Chlamydomonas reinhardtii ATPvB, Vacuolar ATP synthase subunit B

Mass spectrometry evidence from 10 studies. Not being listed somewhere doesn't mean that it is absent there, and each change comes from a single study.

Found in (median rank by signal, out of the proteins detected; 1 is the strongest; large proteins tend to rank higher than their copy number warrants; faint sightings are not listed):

cultured cells — #240 of 1600 (8 studies, middle half 170 to 340)

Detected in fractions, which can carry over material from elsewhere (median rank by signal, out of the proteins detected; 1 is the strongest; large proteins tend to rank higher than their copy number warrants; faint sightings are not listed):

flagella, membrane and matrix — #120 of 560 (1 study)
cultured cells, extracellular vesicles — #380 of 1400 (1 study)

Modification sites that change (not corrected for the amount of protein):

S7 phosphorylation (CHLRE_02g076350v5): Chlamydomonas reinhardtii cells grown photoautotrophically in TP medium (strains CC-124, CC-125 and CC-4375 IFT46::YFP); high light for 24 h vs normal light: 4.7-fold lower (n=12)